**rpsU (Small ribosomal subunit protein bS21), Pseudomonas aeruginosa**

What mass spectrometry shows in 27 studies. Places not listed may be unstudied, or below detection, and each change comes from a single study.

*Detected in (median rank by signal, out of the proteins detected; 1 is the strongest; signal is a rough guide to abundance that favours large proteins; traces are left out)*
cultured cells (Pseudomonas aeruginosa with Pseudomonas phage phiKZ); #32 of 3000 (2 studies, 2 to 61)
intracellular in epithelial cells (Pseudomonas aeruginosa with Homo sapiens); #78 of 4200 (1 study)
cultured cells (Pseudomonas aeruginosa with Pseudomonas phage WCHPA-P1); #160 of 3400 (1 study)
cultured cells; #140 of 2600 (19 studies, middle half 68 to 180)

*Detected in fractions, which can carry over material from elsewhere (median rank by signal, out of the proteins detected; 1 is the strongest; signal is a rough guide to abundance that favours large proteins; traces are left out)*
cultured cells, soluble fraction; #8 of 2200 (1 study)
cultured cells, membranes; #18 of 3600 (1 study)
cultured cells, polyphosphate granule-enriched pellet; #32 of 720 (1 study)
cultured cells, extracellular vesicles; #88 of 1500 (2 studies, 35 to 140)
cultured cells, cell surface; #220 of 930 (1 study)

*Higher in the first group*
Pseudomonas aeruginosa clinical isolate LESB58 grown in cation-adjusted Mueller-Hinton broth; hydrogen peroxide (2 h) vs untreated 2 h control: 1.9-fold (n=4)
Pseudomonas aeruginosa clinical isolate LESB58 grown in cation-adjusted Mueller-Hinton broth; piperacillin (4 h) vs untreated 4 h control: 1.5-fold (n=4)
Pseudomonas aeruginosa cultured in LB medium to early stationary phase; oxaborole-resistant mutant 5 vs wild type: 2-fold (n=4)
Pseudomonas aeruginosa cultured in LB medium to early stationary phase; oxaborole-resistant mutant 7 vs wild type: 2.2-fold (n=4)
Pseudomonas aeruginosa cultured in LB medium to early stationary phase; oxaborole-resistant mutant 10 vs wild type: 1.9-fold (n=4)
Pseudomonas aeruginosa cultured in LB medium to early stationary phase; oxaborole-resistant mutant 11 vs wild type: 2.2-fold (n=4)
Pseudomonas aeruginosa UCBPP-PA14 cells in MOPS minimal medium; nutrient-replete growth vs 48 h nitrogen starvation: 2.3-fold (n=4)

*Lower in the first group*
Pseudomonas aeruginosa PA14 liquid cultures; 6 h vs 1 h of growth: 3-fold (n=4)
Pseudomonas aeruginosa PA14 liquid cultures; 10 h vs 1 h of growth: 3.5-fold (n=4)
Pseudomonas aeruginosa PAO1 cells; 10 µM D3 vs DMSO: 2.5-fold (n=4)